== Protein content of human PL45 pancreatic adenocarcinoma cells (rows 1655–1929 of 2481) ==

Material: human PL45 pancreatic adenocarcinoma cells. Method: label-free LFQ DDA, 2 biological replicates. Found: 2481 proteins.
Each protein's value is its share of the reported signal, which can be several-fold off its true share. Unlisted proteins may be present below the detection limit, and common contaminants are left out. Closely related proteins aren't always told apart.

- WDR77 (Methylosome protein WDR77) [Q9BQA1] [27 ppm, seen in 1 of 2]
- THUMPD1 (THUMP domain-containing protein 1) [Q9NXG2] [27 ppm, seen in 1 of 2]
- ACACA (Acetyl-CoA carboxylase 1) [Q13085] [27 ppm]
- TP53BP1 (TP53-binding protein 1) [Q12888] [27 ppm, seen in 1 of 2]
- ADISSP (Adipose-secreted signaling protein) [Q9GZN8] [27 ppm, seen in 1 of 2]
- DAD1 (Dolichyl-diphosphooligosaccharide--protein glycosyltransferase subunit DAD1) [P61803] [27 ppm, seen in 1 of 2]
- RPF2 (Ribosome production factor 2 homolog) [Q9H7B2] [27 ppm]
- NIT1 (Deaminated glutathione amidase) [Q86X76] [27 ppm, seen in 1 of 2]
- SMCHD1 (Structural maintenance of chromosomes flexible hinge domain-containing protein 1) [A6NHR9] [27 ppm, seen in 1 of 2]
- TSG101 (Tumor susceptibility gene 101 protein) [Q99816] [27 ppm]
- BROX (BRO1 domain-containing protein BROX) [Q5VW32] [26 ppm, seen in 1 of 2]
- PARVA (Alpha-parvin) [Q9NVD7] [26 ppm]
- TMEM109 (Voltage-gated monoatomic cation channel TMEM109) [Q9BVC6] [26 ppm, seen in 1 of 2]
- MRPL37 (Large ribosomal subunit protein mL37) [Q9BZE1] [26 ppm]
- GLRX5 (Glutaredoxin-related protein 5, mitochondrial) [Q86SX6] [26 ppm]
- FIS1 (Mitochondrial fission 1 protein) [Q9Y3D6] [26 ppm, seen in 1 of 2]
- MSH6 (DNA mismatch repair protein Msh6) [P52701] [26 ppm]
- ERLIN1 (Erlin-1) [O75477] [26 ppm]
- LIMS1 (LIM and senescent cell antigen-like-containing domain protein 1) [P48059] [26 ppm, seen in 1 of 2]
- SRP19 (Signal recognition particle 19 kDa protein) [P09132] [26 ppm]
- KPNA1 (Importin subunit alpha-5) [P52294] [26 ppm]
- IDI1 (Isopentenyl-diphosphate Delta-isomerase 1) [Q13907] [26 ppm, seen in 1 of 2]
- TBCB (Tubulin-folding cofactor B) [Q99426] [26 ppm, seen in 1 of 2]
- U2SURP (U2 snRNP-associated SURP motif-containing protein) [O15042] [26 ppm, seen in 1 of 2]
- NPM3 (Nucleoplasmin-3) [O75607] [26 ppm]
- RAB35 (Ras-related protein Rab-35) [Q15286] [26 ppm, seen in 1 of 2]
- CSTF1 (Cleavage stimulation factor subunit 1) [Q05048] [26 ppm, seen in 1 of 2]
- SNRPG/SNRPGP15 (Small nuclear ribonucleoprotein G) [P62308] [26 ppm, seen in 1 of 2]
- ADGRE5 (Adhesion G protein-coupled receptor E5) [P48960] [26 ppm]
- NIPSNAP1 (Protein NipSnap homolog 1) [Q9BPW8] [26 ppm, seen in 1 of 2]
- PTCD1 (Pentatricopeptide repeat-containing protein 1, mitochondrial) [O75127] [26 ppm, seen in 1 of 2]
- STAT6 (Signal transducer and activator of transcription 6) [P42226] [26 ppm, seen in 1 of 2]
- STAMBP (STAM-binding protein) [O95630] [26 ppm]
- MEAK7 (MTOR-associated protein MEAK7) [Q6P9B6] [26 ppm, seen in 1 of 2]
- PUM1 (Pumilio homolog 1) [Q14671] [26 ppm]
- NAT10 (RNA cytidine acetyltransferase) [Q9H0A0] [26 ppm, seen in 1 of 2]
- DCTN4 (Dynactin subunit 4) [Q9UJW0] [26 ppm]
- PLCB3 (1-phosphatidylinositol 4,5-bisphosphate phosphodiesterase beta-3) [Q01970] [26 ppm, seen in 1 of 2]
- TP53I3 (Quinone oxidoreductase PIG3) [Q53FA7] [25 ppm]
- REEP5 (Receptor expression-enhancing protein 5) [Q00765] [25 ppm, seen in 1 of 2]
- KGD4 (Alpha-ketoglutarate dehydrogenase component 4) [P82909] [25 ppm, seen in 1 of 2]
- CDK5 (Cyclin-dependent kinase 5) [Q00535] [25 ppm]
- ZNF207 (BUB3-interacting and GLEBS motif-containing protein ZNF207) [O43670] [25 ppm, seen in 1 of 2]
- NUP54 (Nucleoporin p54) [Q7Z3B4] [25 ppm]
- ILK (Scaffold protein ILK) [Q13418] [25 ppm, seen in 1 of 2]
- CRK (Adapter molecule crk) [P46108] [25 ppm, seen in 1 of 2]
- DPY30 (Protein dpy-30 homolog) [Q9C005] [25 ppm, seen in 1 of 2]
- TPM1 (Tropomyosin alpha-1 chain) [P09493] [25 ppm, seen in 1 of 2]
- SRPRB (Signal recognition particle receptor subunit beta) [Q9Y5M8] [25 ppm, seen in 1 of 2]
- MRPL43 (Large ribosomal subunit protein mL43) [Q8N983] [25 ppm, seen in 1 of 2]
- TRNT1 (CCA tRNA nucleotidyltransferase 1, mitochondrial) [Q96Q11] [24 ppm]
- TOR1AIP2 (Torsin-1A-interacting protein 2) [Q8NFQ8] [24 ppm, seen in 1 of 2]
- QNG1 (Queuosine 5'-phosphate N-glycosylase/hydrolase) [Q5T6V5] [24 ppm]
- H1-0 (Histone H1.0) [P07305] [24 ppm, seen in 1 of 2]
- TFPI2 (Tissue factor pathway inhibitor 2) [P48307] [24 ppm]
- LSM14A (Protein LSM14 homolog A) [Q8ND56] [24 ppm, seen in 1 of 2]
- ADAM9 (Disintegrin and metalloproteinase domain-containing protein 9) [Q13443] [24 ppm, seen in 1 of 2]
- IRF2BP2 (Interferon regulatory factor 2-binding protein 2) [Q7Z5L9] [24 ppm, seen in 1 of 2]
- MTHFD2 (Bifunctional methylenetetrahydrofolate dehydrogenase/cyclohydrolase, mitochondrial) [P13995] [24 ppm, seen in 1 of 2]
- RAB18 (Ras-related protein Rab-18) [Q9NP72] [24 ppm]
- MTX2 (Metaxin-2) [O75431] [24 ppm, seen in 1 of 2]
- EMC2 (ER membrane protein complex subunit 2) [Q15006] [24 ppm]
- PYCR1 (Pyrroline-5-carboxylate reductase 1, mitochondrial) [P32322] [24 ppm, seen in 1 of 2]
- CTSA (Lysosomal protective protein) [P10619] [24 ppm, seen in 1 of 2]
- OGT (UDP-N-acetylglucosamine--peptide N-acetylglucosaminyltransferase 110 kDa subunit) [O15294] [24 ppm]
- MRPL3 (Large ribosomal subunit protein uL3m) [P09001] [24 ppm]
- CSNK1A1 (Casein kinase I isoform alpha) [P48729] [24 ppm]
- NCAPG (Condensin complex subunit 3) [Q9BPX3] [24 ppm, seen in 1 of 2]
- LSM4 (U6 snRNA-associated Sm-like protein LSm4) [Q9Y4Z0] [24 ppm, seen in 1 of 2]
- UBE2L6 (Ubiquitin/ISG15-conjugating enzyme E2 L6) [O14933] [24 ppm, seen in 1 of 2]
- COPS4 (COP9 signalosome complex subunit 4) [Q9BT78] [24 ppm, seen in 1 of 2]
- LIPA (Lysosomal acid lipase/cholesteryl ester hydrolase) [P38571] [24 ppm, seen in 1 of 2]
- RBBP9 (Serine hydrolase RBBP9) [O75884] [24 ppm, seen in 1 of 2]
- SRSF10 (Serine/arginine-rich splicing factor 10) [O75494] [24 ppm, seen in 1 of 2]
- HK2 (Hexokinase-2) [P52789] [23 ppm]
- MRPL49 (Large ribosomal subunit protein mL49) [Q13405] [23 ppm, seen in 1 of 2]
- EPB41L1 (Band 4.1-like protein 1) [Q9H4G0] [23 ppm, seen in 1 of 2]
- NUP62 (Nuclear pore glycoprotein p62) [P37198] [23 ppm, seen in 1 of 2]
- SDC4 (Syndecan-4) [P31431] [23 ppm]
- EXOC4 (Exocyst complex component 4) [Q96A65] [23 ppm, seen in 1 of 2]
- UBFD1 (Ubiquitin domain-containing protein UBFD1) [O14562] [23 ppm, seen in 1 of 2]
- LARP4 (La-related protein 4) [Q71RC2] [23 ppm, seen in 1 of 2]
- PIN4 (Peptidyl-prolyl cis-trans isomerase NIMA-interacting 4) [Q9Y237] [23 ppm, seen in 1 of 2]
- UBE2V2 (Ubiquitin-conjugating enzyme E2 variant 2) [Q15819] [23 ppm, seen in 1 of 2]
- PLAT (Tissue-type plasminogen activator) [P00750] [23 ppm]
- PPP3CA/PPP3CB (Protein phosphatase 3 catalytic subunit alpha) [Q08209] [23 ppm]
- LIG1 (DNA ligase 1) [P18858] [23 ppm]
- YTHDF2 (YTH domain-containing family protein 2) [Q9Y5A9] [23 ppm, seen in 1 of 2]
- DIABLO (Diablo IAP-binding mitochondrial protein) [Q9NR28] [23 ppm, seen in 1 of 2]
- CYCS (Cytochrome c) [P99999] [22 ppm, seen in 1 of 2]
- HSDL2 (Hydroxysteroid dehydrogenase-like protein 2) [Q6YN16] [22 ppm, seen in 1 of 2]
- ATG3 (Ubiquitin-like-conjugating enzyme ATG3) [Q9NT62] [22 ppm, seen in 1 of 2]
- SLC44A2 (Choline transporter-like protein 2) [Q8IWA5] [22 ppm]
- DPP9 (Dipeptidyl peptidase 9) [Q86TI2] [22 ppm, seen in 1 of 2]
- PPP6C (Serine/threonine-protein phosphatase 6 catalytic subunit) [O00743] [22 ppm, seen in 1 of 2]
- THBD (Thrombomodulin) [P07204] [22 ppm, seen in 1 of 2]
- NEK9 (Serine/threonine-protein kinase Nek9) [Q8TD19] [22 ppm, seen in 1 of 2]
- SNX3 (Sorting nexin-3) [O60493] [22 ppm, seen in 1 of 2]
- MRPL46 (Large ribosomal subunit protein mL46) [Q9H2W6] [22 ppm]
- TOP2A (DNA topoisomerase 2-alpha) [P11388] [22 ppm, seen in 1 of 2]
- SNX12 (Sorting nexin-12) [Q9UMY4] [22 ppm, seen in 1 of 2]
- PON2 (Serum paraoxonase/arylesterase 2) [Q15165] [22 ppm, seen in 1 of 2]
- PYCR2 (Pyrroline-5-carboxylate reductase 2) [Q96C36] [22 ppm, seen in 1 of 2]
- EIF4A2 (Eukaryotic initiation factor 4A-II) [Q14240] [22 ppm, seen in 1 of 2]
- CTNNBL1 (Beta-catenin-like protein 1) [Q8WYA6] [22 ppm, seen in 1 of 2]
- SMNDC1 (Survival of motor neuron-related-splicing factor 30) [O75940] [22 ppm, seen in 1 of 2]
- IFT27 (Intraflagellar transport protein 27 homolog) [Q9BW83] [22 ppm]
- UHRF1 (E3 ubiquitin-protein ligase UHRF1) [Q96T88] [22 ppm, seen in 1 of 2]
- NUP107 (Nuclear pore complex protein Nup107) [P57740] [22 ppm, seen in 1 of 2]
- POLR2E (DNA-directed RNA polymerases I, II, and III subunit RPABC1) [P19388] [22 ppm, seen in 1 of 2]
- RRP15 (RRP15-like protein) [Q9Y3B9] [22 ppm]
- TACO1 (Translational activator of cytochrome c oxidase 1) [Q9BSH4] [22 ppm, seen in 1 of 2]
- TXNDC9 (Thioredoxin domain-containing protein 9) [O14530] [22 ppm]
- SUMF2 (Inactive C-alpha-formylglycine-generating enzyme 2) [Q8NBJ7] [22 ppm, seen in 1 of 2]
- GTF2F2 (General transcription factor IIF subunit 2) [P13984] [22 ppm]
- GNAS (Guanine nucleotide-binding protein G(s) subunit alpha isoforms short) [P63092] [22 ppm, seen in 1 of 2]
- ALDH16A1 (Aldehyde dehydrogenase family 16 member A1) [Q8IZ83] [21 ppm, seen in 1 of 2]
- PTGES2 (Prostaglandin E synthase 2) [Q9H7Z7] [21 ppm, seen in 1 of 2]
- SUPT5H (Transcription elongation factor SPT5) [O00267] [21 ppm, seen in 1 of 2]
- STT3B (Dolichyl-diphosphooligosaccharide--protein glycosyltransferase subunit STT3B) [Q8TCJ2] [21 ppm, seen in 1 of 2]
- GPHN (Gephyrin) [Q9NQX3] [21 ppm, seen in 1 of 2]
- POLR1G (DNA-directed RNA polymerase I subunit RPA34) [O15446] [21 ppm, seen in 1 of 2]
- RBM10 (RNA-binding protein 10) [P98175] [21 ppm, seen in 1 of 2]
- SIPA1 (Signal-induced proliferation-associated protein 1) [Q96FS4] [21 ppm, seen in 1 of 2]
- TPP2 (Tripeptidyl-peptidase 2) [P29144] [21 ppm]
- MRPS23 (Small ribosomal subunit protein mS23) [Q9Y3D9] [21 ppm, seen in 1 of 2]
- OGFR (Opioid growth factor receptor) [Q9NZT2] [21 ppm, seen in 1 of 2]
- SEC24B (Protein transport protein Sec24B) [O95487] [21 ppm, seen in 1 of 2]
- SDF4 (45 kDa calcium-binding protein) [Q9BRK5] [21 ppm, seen in 1 of 2]
- NIP7 (60S ribosome subunit biogenesis protein NIP7 homolog) [Q9Y221] [21 ppm, seen in 1 of 2]
- SLC2A1 (Solute carrier family 2, facilitated glucose transporter member 1) [P11166] [20 ppm, seen in 1 of 2]
- TIGAR (Fructose-2,6-bisphosphatase TIGAR) [Q9NQ88] [20 ppm, seen in 1 of 2]
- HDAC2 (Histone deacetylase 2) [Q92769] [20 ppm, seen in 1 of 2]
- RUFY1 (RUN and FYVE domain-containing protein 1) [Q96T51] [20 ppm]
- UFL1 (E3 UFM1-protein ligase 1) [O94874] [20 ppm]
- HMGN1 (Non-histone chromosomal protein HMG-14) [P05114] [20 ppm, seen in 1 of 2]
- CTBP2 (C-terminal-binding protein 2) [P56545] [20 ppm, seen in 1 of 2]
- CHMP1A (Charged multivesicular body protein 1a) [Q9HD42] [20 ppm, seen in 1 of 2]
- MPST (3-mercaptopyruvate sulfurtransferase) [P25325] [20 ppm, seen in 1 of 2]
- PM20D2 (Xaa-Arg dipeptidase) [Q8IYS1] [20 ppm, seen in 1 of 2]
- RANBP3 (Ran-binding protein 3) [Q9H6Z4] [20 ppm, seen in 1 of 2]
- VTA1 (Vacuolar protein sorting-associated protein VTA1 homolog) [Q9NP79] [20 ppm, seen in 1 of 2]
- FNTA (Protein farnesyltransferase/geranylgeranyltransferase type-1 subunit alpha) [P49354] [20 ppm, seen in 1 of 2]
- CRKL (Crk-like protein) [P46109] [20 ppm, seen in 1 of 2]
- GNL1 (Guanine nucleotide-binding protein-like 1) [P36915] [20 ppm]
- CDK6 (Cyclin-dependent kinase 6) [Q00534] [20 ppm, seen in 1 of 2]
- PPP1R13L (RelA-associated inhibitor) [Q8WUF5] [20 ppm, seen in 1 of 2]
- CUTA (Protein CutA) [O60888] [20 ppm, seen in 1 of 2]
- WDR5 (WD repeat-containing protein 5) [P61964] [20 ppm, seen in 1 of 2]
- VRK1 (Serine/threonine-protein kinase VRK1) [Q99986] [20 ppm, seen in 1 of 2]
- TAP1 (Antigen peptide transporter 1) [Q03518] [20 ppm, seen in 1 of 2]
- NUP37 (Nucleoporin Nup37) [Q8NFH4] [20 ppm, seen in 1 of 2]
- APP (Amyloid-beta precursor protein) [P05067] [20 ppm, seen in 1 of 2]
- TATDN1 (Deoxyribonuclease TATDN1) [Q6P1N9] [20 ppm, seen in 1 of 2]
- COX17 (Cytochrome c oxidase copper chaperone) [Q14061] [20 ppm, seen in 1 of 2]
- FAH (Fumarylacetoacetase) [P16930] [20 ppm, seen in 1 of 2]
- RO60 (RNA-binding protein RO60) [P10155] [19 ppm, seen in 1 of 2]
- MYADM (Myeloid-associated differentiation marker) [Q96S97] [19 ppm, seen in 1 of 2]
- PDHX (Pyruvate dehydrogenase protein X component, mitochondrial) [O00330] [19 ppm, seen in 1 of 2]
- RGS10 (Regulator of G-protein signaling 10) [O43665] [19 ppm, seen in 1 of 2]
- APLP2 (Amyloid beta precursor like protein 2) [Q06481] [19 ppm, seen in 1 of 2]
- DFFA (DNA fragmentation factor subunit alpha) [O00273] [19 ppm, seen in 1 of 2]
- CTSC (Dipeptidyl peptidase 1) [P53634] [19 ppm, seen in 1 of 2]
- GAR1 (H/ACA ribonucleoprotein complex subunit 1) [Q9NY12] [19 ppm, seen in 1 of 2]
- IK (Protein Red) [Q13123] [19 ppm, seen in 1 of 2]
- RRAS2 (Ras-related protein R-Ras2) [P62070] [19 ppm]
- IMPA1 (Inositol monophosphatase 1) [P29218] [19 ppm]
- AHNAK2 (Protein AHNAK2) [Q8IVF2] [19 ppm, seen in 1 of 2]
- DBI (Acyl-CoA-binding protein) [P07108] [19 ppm, seen in 1 of 2]
- OSBPL3 (Oxysterol-binding protein-related protein 3) [Q9H4L5] [19 ppm, seen in 1 of 2]
- APOL2 (Apolipoprotein L2) [Q9BQE5] [19 ppm, seen in 1 of 2]
- CLPX (ATP-dependent clpX-like chaperone, mitochondrial) [O76031] [19 ppm, seen in 1 of 2]
- NDUFB1 (NADH dehydrogenase [ubiquinone] 1 beta subcomplex subunit 1) [O75438] [19 ppm]
- HDGFL2 (Hepatoma-derived growth factor-related protein 2) [Q7Z4V5] [19 ppm, seen in 1 of 2]
- ENOPH1 (Enolase-phosphatase E1) [Q9UHY7] [19 ppm, seen in 1 of 2]
- PRKAG1 (5'-AMP-activated protein kinase subunit gamma-1) [P54619] [19 ppm, seen in 1 of 2]
- TRIR (Telomerase RNA component interacting RNase) [Q9BQ61] [19 ppm, seen in 1 of 2]
- SAFB2 (Scaffold attachment factor B2) [Q14151] [19 ppm]
- NIFK (MKI67 FHA domain-interacting nucleolar phosphoprotein) [Q9BYG3] [19 ppm, seen in 1 of 2]
- DTX3L (E3 ubiquitin-protein ligase DTX3L) [Q8TDB6] [19 ppm, seen in 1 of 2]
- UBXN4 (UBX domain-containing protein 4) [Q92575] [19 ppm, seen in 1 of 2]
- IGBP1 (Immunoglobulin-binding protein 1) [P78318] [19 ppm, seen in 1 of 2]
- ZW10 (Centromere/kinetochore protein zw10 homolog) [O43264] [19 ppm, seen in 1 of 2]
- ADD1 (Alpha-adducin) [P35611] [19 ppm, seen in 1 of 2]
- RTCA (RNA 3'-terminal phosphate cyclase) [O00442] [19 ppm]
- UBE2C (Ubiquitin-conjugating enzyme E2 C) [O00762] [18 ppm, seen in 1 of 2]
- SF3B4 (Splicing factor 3B subunit 4) [Q15427] [18 ppm, seen in 1 of 2]
- MACF1 (Microtubule-actin cross-linking factor 1, isoforms 1/2/3/4/5) [Q9UPN3] [18 ppm, seen in 1 of 2]
- HAGH (Hydroxyacylglutathione hydrolase, mitochondrial) [Q16775] [18 ppm, seen in 1 of 2]
- ENO2 (Gamma-enolase) [P09104] [18 ppm, seen in 1 of 2]
- MOGS (Mannosyl-oligosaccharide glucosidase) [Q13724] [18 ppm, seen in 1 of 2]
- ASS1 (Argininosuccinate synthase) [P00966] [18 ppm, seen in 1 of 2]
- LANCL1 (Glutathione S-transferase LANCL1) [O43813] [18 ppm, seen in 1 of 2]
- UBXN1 (UBX domain-containing protein 1) [Q04323] [18 ppm, seen in 1 of 2]
- HACD3 (Very-long-chain (3R)-3-hydroxyacyl-CoA dehydratase 3) [Q9P035] [18 ppm, seen in 1 of 2]
- MCU (Calcium uniporter protein, mitochondrial) [Q8NE86] [18 ppm, seen in 1 of 2]
- TFB2M (Dimethyladenosine transferase 2, mitochondrial) [Q9H5Q4] [18 ppm]
- ARL8A (ADP-ribosylation factor-like protein 8A) [Q96BM9] [18 ppm, seen in 1 of 2]
- PYM1 (Partner of Y14 and mago) [Q9BRP8] [18 ppm, seen in 1 of 2]
- KPNA3 (Importin subunit alpha-4) [O00505] [18 ppm, seen in 1 of 2]
- NDUFV1 (NADH dehydrogenase [ubiquinone] flavoprotein 1, mitochondrial) [P49821] [18 ppm, seen in 1 of 2]
- ATL2 (Atlastin-2) [Q8NHH9] [18 ppm, seen in 1 of 2]
- GNS (N-acetylglucosamine-6-sulfatase) [P15586] [18 ppm, seen in 1 of 2]
- HMGN3 (High mobility group nucleosome-binding domain-containing protein 3) [Q15651] [18 ppm, seen in 1 of 2]
- TUBG1/TUBG2 (Tubulin gamma-1 chain) [P23258] [18 ppm, seen in 1 of 2]
- TGOLN2 (Trans-Golgi network integral membrane protein 2) [O43493] [18 ppm, seen in 1 of 2]
- IST1 (IST1 homolog) [P53990] [18 ppm, seen in 1 of 2]
- NUDT4 (Diphosphoinositol polyphosphate phosphohydrolase 2) [Q9NZJ9] [18 ppm, seen in 1 of 2]
- AP1M1 (AP-1 complex subunit mu-1) [Q9BXS5] [18 ppm, seen in 1 of 2]
- RPE (Ribulose-phosphate 3-epimerase) [Q96AT9] [18 ppm, seen in 1 of 2]
- NCAPH (Condensin complex subunit 2) [Q15003] [18 ppm, seen in 1 of 2]
- UBE2H (Ubiquitin-conjugating enzyme E2 H) [P62256] [18 ppm, seen in 1 of 2]
- NDUFB10 (NADH dehydrogenase [ubiquinone] 1 beta subcomplex subunit 10) [O96000] [18 ppm, seen in 1 of 2]
- HERC4 (Probable E3 ubiquitin-protein ligase HERC4) [Q5GLZ8] [17 ppm, seen in 1 of 2]
- TNPO2 (Transportin-2) [O14787] [17 ppm]
- WDR82 (WD repeat-containing protein 82) [Q6UXN9] [17 ppm, seen in 1 of 2]
- BAIAP2L1 (BAR/IMD domain-containing adapter protein 2-like 1) [Q9UHR4] [17 ppm, seen in 1 of 2]
- EXOSC1 (Exosome complex component CSL4) [Q9Y3B2] [17 ppm]
- HLA-DRA (HLA class II histocompatibility antigen, DR alpha chain) [P01903] [17 ppm, seen in 1 of 2]
- ELAC2 (Zinc phosphodiesterase ELAC protein 2) [Q9BQ52] [17 ppm, seen in 1 of 2]
- TAX1BP3 (Tax1-binding protein 3) [O14907] [17 ppm, seen in 1 of 2]
- RFC3 (Replication factor C subunit 3) [P40938] [17 ppm, seen in 1 of 2]
- PLOD3 (Multifunctional procollagen lysine hydroxylase and glycosyltransferase LH3) [O60568] [17 ppm, seen in 1 of 2]
- TNFAIP2 (Tumor necrosis factor alpha-induced protein 2) [Q03169] [17 ppm, seen in 1 of 2]
- TMA7 (Translation machinery-associated protein 7) [Q9Y2S6] [17 ppm, seen in 1 of 2]
- LEO1 (RNA polymerase-associated protein LEO1) [Q8WVC0] [17 ppm, seen in 1 of 2]
- PPP2R5D (Serine/threonine-protein phosphatase 2A 56 kDa regulatory subunit delta isoform) [Q14738] [17 ppm, seen in 1 of 2]
- PAIP1 (Polyadenylate-binding protein-interacting protein 1) [Q9H074] [17 ppm, seen in 1 of 2]
- MRPL1 (Large ribosomal subunit protein uL1m) [Q9BYD6] [17 ppm, seen in 1 of 2]
- EHD2 (EH domain-containing protein 2) [Q9NZN4] [17 ppm]
- TAPBP (Tapasin) [O15533] [17 ppm, seen in 1 of 2]
- MTDH (Protein LYRIC) [Q86UE4] [17 ppm, seen in 1 of 2]
- UQCR10 (Cytochrome b-c1 complex subunit 9) [Q9UDW1] [17 ppm, seen in 1 of 2]
- ITPRID2 (Protein ITPRID2) [P28290] [17 ppm, seen in 1 of 2]
- SHTN1 (Shootin-1) [A0MZ66] [17 ppm, seen in 1 of 2]
- KIF2A (Kinesin-like protein KIF2A) [O00139] [17 ppm]
- HNRNPLL (Heterogeneous nuclear ribonucleoprotein L-like) [Q8WVV9] [17 ppm, seen in 1 of 2]
- CTSL (Procathepsin L) [P07711] [17 ppm, seen in 1 of 2]
- ATP13A1 (Endoplasmic reticulum transmembrane helix translocase) [Q9HD20] [17 ppm]
- CHERP (Calcium homeostasis endoplasmic reticulum protein) [Q8IWX8] [17 ppm, seen in 1 of 2]
- RELA (Transcription factor p65) [Q04206] [17 ppm, seen in 1 of 2]
- MUC4 (Mucin-4) [Q99102] [17 ppm, seen in 1 of 2]
- STIM1 (Stromal interaction molecule 1) [Q13586] [17 ppm, seen in 1 of 2]
- AGFG1 (Arf-GAP domain and FG repeat-containing protein 1) [P52594] [16 ppm, seen in 1 of 2]
- NUDT19 (Acyl-coenzyme A diphosphatase NUDT19) [A8MXV4] [16 ppm, seen in 1 of 2]
- NUDT16L1 (Tudor-interacting repair regulator protein) [Q9BRJ7] [16 ppm, seen in 1 of 2]
- MRPS9 (Small ribosomal subunit protein uS9m) [P82933] [16 ppm, seen in 1 of 2]
- ABLIM1 (Actin-binding LIM protein 1) [O14639] [16 ppm, seen in 1 of 2]
- FN1 (Fibronectin) [P02751] [16 ppm, seen in 1 of 2]
- AP1M2 (AP-1 complex subunit mu-2) [Q9Y6Q5] [16 ppm, seen in 1 of 2]
- PROSER2 (Proline and serine-rich protein 2) [Q86WR7] [16 ppm, seen in 1 of 2]
- PTRHD1 (Putative peptidyl-tRNA hydrolase PTRHD1) [Q6GMV3] [16 ppm, seen in 1 of 2]
- SVIL (Supervillin) [O95425] [16 ppm, seen in 1 of 2]
- TFAM (Transcription factor A, mitochondrial) [Q00059] [16 ppm, seen in 1 of 2]
- PDE12 (2',5'-phosphodiesterase 12) [Q6L8Q7] [16 ppm, seen in 1 of 2]
- PVR (Poliovirus receptor) [P15151] [16 ppm, seen in 1 of 2]
- ARPC1A (Actin-related protein 2/3 complex subunit 1A) [Q92747] [16 ppm, seen in 1 of 2]
- PCK2 (Phosphoenolpyruvate carboxykinase [GTP], mitochondrial) [Q16822] [16 ppm]
- CCDC124 (Coiled-coil domain-containing protein 124) [Q96CT7] [16 ppm, seen in 1 of 2]
- CD55 (Complement decay-accelerating factor) [P08174] [16 ppm, seen in 1 of 2]
- PLRG1 (Pleiotropic regulator 1) [O43660] [16 ppm, seen in 1 of 2]
- STRN (Striatin) [O43815] [16 ppm, seen in 1 of 2]
- ATP6V1G1 (V-type proton ATPase subunit G 1) [O75348] [16 ppm, seen in 1 of 2]
- MRPS35 (Small ribosomal subunit protein mS35) [P82673] [16 ppm, seen in 1 of 2]
- SAMD9 (Sterile alpha motif domain-containing protein 9) [Q5K651] [16 ppm, seen in 1 of 2]
- RNMT (mRNA cap guanine-N(7) methyltransferase) [O43148] [15 ppm, seen in 1 of 2]
- OPTN (Optineurin) [Q96CV9] [15 ppm, seen in 1 of 2]
- GALK1 (Galactokinase) [P51570] [15 ppm, seen in 1 of 2]
- CIP2A (Protein CIP2A) [Q8TCG1] [15 ppm, seen in 1 of 2]
- RALA (Ras-related protein Ral-A) [P11233] [15 ppm, seen in 1 of 2]
- PKN1 (Serine/threonine-protein kinase N1) [Q16512] [15 ppm, seen in 1 of 2]
- ARFGAP1 (ADP-ribosylation factor GTPase-activating protein 1) [Q8N6T3] [15 ppm, seen in 1 of 2]
- MMS19 (MMS19 nucleotide excision repair protein homolog) [Q96T76] [15 ppm, seen in 1 of 2]
- MAPKAPK3/MAPKAPK2 (MAP kinase-activated protein kinase 3) [Q16644] [15 ppm, seen in 1 of 2]
- CDK11A (Cyclin-dependent kinase 11A) [Q9UQ88] [15 ppm, seen in 1 of 2]